pscL Type 3 secretion system stator protein in Pseudomonas aeruginosa [Q9I312]

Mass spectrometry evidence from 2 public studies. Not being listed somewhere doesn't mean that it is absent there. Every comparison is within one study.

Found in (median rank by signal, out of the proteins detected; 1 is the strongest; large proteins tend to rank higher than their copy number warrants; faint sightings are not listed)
  cultured cells: rank 1900 of 2800 (1 study)

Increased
  Pseudomonas aeruginosa UCBPP-PA14 cells in MOPS minimal medium | nutrient-replete growth vs 48 h nitrogen starvation | quantified only in Nutrient replete (n=4)

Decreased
  Pseudomonas aeruginosa clinical isolate LESB58 grown in cation-adjusted Mueller-Hinton broth | tobramycin (2 h) vs untreated 2 h control | 11-fold (n=4)
  Pseudomonas aeruginosa clinical isolate LESB58 grown in cation-adjusted Mueller-Hinton broth | hydrogen peroxide (2 h) vs untreated 2 h control | 4.4-fold (n=4)
  Pseudomonas aeruginosa clinical isolate LESB58 grown in cation-adjusted Mueller-Hinton broth | carbenicillin (4 h) vs untreated 4 h control | 5-fold (n=4)